## Rab GTPase-activating protein 1 (RABGAP1), Bos taurus

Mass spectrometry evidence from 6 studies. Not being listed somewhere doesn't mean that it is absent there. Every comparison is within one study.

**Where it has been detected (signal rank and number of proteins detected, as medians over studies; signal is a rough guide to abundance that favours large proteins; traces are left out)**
• 8-12 cell embryo [no. 370 of 1600 (1 study)]
• 4-6 cell embryo [no. 490 of 1600 (1 study)]
• arcuate nucleus [no. 1200 of 4300 (1 study)]
• sperm [no. 970 of 1700 (1 study)]
• kidney [no. 2200 of 5200 (1 study)]
• testis [no. 2500 of 4400 (1 study)]
• submandibular gland [no. 2100 of 3100 (1 study)]